Title: Arabidopsis thaliana MPL12.1, At5g46230

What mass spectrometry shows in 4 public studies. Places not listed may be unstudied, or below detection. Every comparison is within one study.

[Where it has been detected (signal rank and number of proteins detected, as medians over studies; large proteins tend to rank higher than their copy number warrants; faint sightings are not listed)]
- seed  #680 of 4600 (2 studies, 580 to 780)
- whole plant  #7000 of 10000 (1 study)

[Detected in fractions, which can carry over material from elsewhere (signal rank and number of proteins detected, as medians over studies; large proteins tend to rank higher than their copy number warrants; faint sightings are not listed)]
- seed, monosomes  #1700 of 6300 (1 study)

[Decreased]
- 48 h vs 26 h after imbibition [seeds of Arabidopsis thaliana Col-0]: 3.5x (n=3)
- imbibed (48 h) vs freshly harvested seeds, polysomal fraction [seeds of Arabidopsis thaliana accession Col-0]: 5.4x (n=3)